**Rattus norvegicus Mrpl41 – Large ribosomal subunit protein mL41 [Q5BJX1]**

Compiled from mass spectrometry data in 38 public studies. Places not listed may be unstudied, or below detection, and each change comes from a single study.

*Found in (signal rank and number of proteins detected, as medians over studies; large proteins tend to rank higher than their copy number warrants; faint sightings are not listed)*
atrial cardiomyocytes	no. 1000 of 4400 (1 study)
INS-1E cells	no. 1900 of 10000 (1 study)
heart left ventricle	no. 1200 of 3400 (3 studies, 940 to 1400)
heart ventricle	no. 990 of 2100 (1 study)
spinal cord	no. 1700 of 6000 (2 studies, 910 to 2400)
heart	no. 1400 of 4200 (9 studies, middle half 1100 to 2000)
INS-1 832/13 cells	no. 1300 of 3200 (1 study)
left ventricle	no. 1700 of 5400 (1 study)
right ventricle	no. 1700 of 5300 (1 study)
medial amygdala	no. 1900 of 4500 (1 study)
left atrium	no. 2100 of 5600 (1 study)
right atrium	no. 2300 of 5700 (1 study)
lateral septum	no. 1900 of 3800 (1 study)
cardiomyocytes	no. 2100 of 4000 (3 studies, 1300 to 2600)
liver	no. 2000 of 3500 (3 studies, 1700 to 4300)
cerebral cortex	no. 2100 of 3900 (1 study)
INS-1 cells	no. 2300 of 4600 (1 study)
cultured neuronal cells	no. 2700 of 6300 (1 study)
primitive heart tube	no. 3000 of 7100 (1 study)
kidney	no. 2800 of 6200 (4 studies, 1700 to 3300)
heart primordium	no. 3200 of 7200 (1 study)
neurointermediate lobe of pituitary	no. 3400 of 7400 (2 studies, 3300 to 3500)
bone marrow mesenchymal stromal cells	no. 3900 of 7300 (1 study)
frontal cortex	no. 4000 of 6700 (1 study)
hippocampus	no. 4600 of 8500 (2 studies, 3800 to 5300)

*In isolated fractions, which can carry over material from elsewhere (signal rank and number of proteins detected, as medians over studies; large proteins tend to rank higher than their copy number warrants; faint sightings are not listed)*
INS-1E cells, membranes	no. 880 of 9300 (1 study)
INS-1E cells, nucleus	no. 1700 of 9300 (1 study)

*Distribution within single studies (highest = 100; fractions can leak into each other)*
fractions of INS-1E cells: membranes 100, nucleus 56, whole 40

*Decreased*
neonatal rat ventricular myocytes in culture | Tbx18 transduction vs GFP transduction | 1.6-fold (n=5)

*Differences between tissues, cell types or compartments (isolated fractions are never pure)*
Rattus norvegicus INS-1E cells | membrane fraction vs total lysate | 2-fold higher (n=3)
Rattus norvegicus | kidney vs lung | 4.6-fold higher (n=8, technical repeats)
Rattus norvegicus | lung vs kidney | 4.5-fold lower (n=4)
Rattus norvegicus | skeletal muscle vs heart | 3.6-fold lower (n=8, technical repeats)
Rattus norvegicus | leg muscle vs kidney | 1.6-fold lower (n=4)
Rattus norvegicus | testis vs kidney | 1.9-fold lower (n=4)